MAOB (Amine oxidase [flavin-containing] B) in Sus scrofa

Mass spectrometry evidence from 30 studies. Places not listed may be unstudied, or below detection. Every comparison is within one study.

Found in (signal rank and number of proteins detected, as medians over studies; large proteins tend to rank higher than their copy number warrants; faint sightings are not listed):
kidney | #100 of 3300 (1 study)
anterior pituitary cells | #150 of 6400 (1 study)
jejunum | #120 of 3500 (1 study)
liver | #110 of 1500 (1 study)
liver | #200 of 3700 (2 studies, 81 to 320)
caudate nucleus | #280 of 5100 (1 study)
duodenum | #240 of 3500 (1 study)
ileum | #230 of 3300 (1 study)
lung | #280 of 4600 (1 study)
right atrium | #300 of 5200 (1 study)
cerebral cortex | #370 of 4600 (1 study)
left atrium | #430 of 5200 (1 study)
pancreas | #520 of 6500 (2 studies, 450 to 590)
right ventricle | #530 of 5000 (1 study)
heart | #370 of 2400 (1 study)
lung lower lobe | #460 of 3200 (1 study)
glomerulus | #320 of 1400 (1 study)
stomach pylorus | #480 of 3000 (1 study)
lung | #640 of 4200 (2 studies, 480 to 790)
lung upper lobe | #550 of 2900 (1 study)
proximal colon | #610 of 3500 (1 study)
granulosa cells | #640 of 3700 (2 studies, 420 to 870)
adenohypophysis | #540 of 2600 (1 study)
left ventricle | #750 of 5000 (1 study)
endometrium | #890 of 5100 (1 study)
cecum | #800 of 3500 (1 study)
heart | #550 of 1400 (1 study)
skeletal muscle | #870 of 3000 (1 study)
distal colon | #1000 of 3200 (1 study)
vocal fold | #810 of 1600 (1 study)
jejunum | #800 of 1300 (1 study)
heart left ventricle | #1600 of 3500 (1 study)
longissimus dorsi muscle | #3400 of 5100 (1 study)
pancreatic ductal organoids | #4700 of 8300 (1 study)

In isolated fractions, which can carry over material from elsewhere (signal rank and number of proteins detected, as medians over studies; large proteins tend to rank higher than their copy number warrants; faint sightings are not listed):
liver, microsomes | #48 of 1000 (2 studies, 12 to 83)
liver, microsomes | #190 of 1600 (1 study)

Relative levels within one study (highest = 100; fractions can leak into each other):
right atrium 100, left atrium 58, right ventricle 46, left ventricle 25
jejunum 100, proximal colon 56, distal colon 55

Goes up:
6 months vs 0 months old, large-body Lijiang pigs, in longissimus dorsi muscle of large-body Lijiang pigs: 2x (n=3)
6 months vs 0 months old, small-body Lijiang pigs, in longissimus dorsi muscle of small-body Lijiang pigs: 1.9x (n=3)

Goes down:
PEDV infection vs uninfected control, in jejunum of 7-day-old piglets: 3x (n=7)
postnatal day 28 vs adult, in liver microsomes of Göttingen minipigs: 2.3x (n=4)
postnatal day 7 vs adult, in liver microsomes of Göttingen minipigs: 1.9x (n=4)
postnatal day 3 vs adult, in liver microsomes of Göttingen minipigs: 2.5x (n=4)
postnatal day 1 vs adult, in liver microsomes of Göttingen minipigs: 2.6x (n=4)
gestational day 108 vs adult, in liver microsomes of Göttingen minipigs: 2.3x (n=4)

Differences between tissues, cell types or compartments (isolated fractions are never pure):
jejunum vs proximal colon, in gastrointestinal mucus of adult pig: 1.7x higher (n=3)